**Os07g0639600 protein (OJ1340_C08.130) in Oryza sativa**

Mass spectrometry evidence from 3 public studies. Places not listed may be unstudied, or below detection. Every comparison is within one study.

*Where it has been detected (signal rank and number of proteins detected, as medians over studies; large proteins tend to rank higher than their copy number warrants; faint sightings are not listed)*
  leaf: rank 2400 of 7800 (3 studies, 730 to 4800)
  seed: rank 2900 of 6000 (1 study)

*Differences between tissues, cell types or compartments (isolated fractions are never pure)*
  seed vs leaf [Oryza sativa]: 5.8-fold lower (n=3)